# VIT_07s0104g00420 – Dienelactone hydrolase domain-containing protein in Vitis vinifera [D7TPC0]

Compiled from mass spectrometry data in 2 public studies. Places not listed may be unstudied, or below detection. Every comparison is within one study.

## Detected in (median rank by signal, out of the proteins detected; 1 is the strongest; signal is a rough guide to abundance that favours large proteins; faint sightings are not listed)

• berry skin (Vitis vinifera with Vitis berlandieri with Vitis riparia); no. 150 of 1000 (1 study)
• berry skin; no. 180 of 1000 (1 study)
• leaf; no. 350 of 2900 (1 study)
• leaf (Vitis vinifera with Grapevine red blotch virus); no. 380 of 3000 (1 study)
• leaf petiole (Vitis vinifera with Grapevine red blotch virus); no. 820 of 4000 (1 study)
• leaf petiole; no. 830 of 3900 (1 study)
• young leaf (Vitis vinifera with Grapevine red blotch virus); no. 690 of 2400 (1 study)
• berry skin (Vitis vinifera with Vitis labrusca); no. 410 of 820 (1 study)
• young leaf; no. 750 of 2400 (1 study)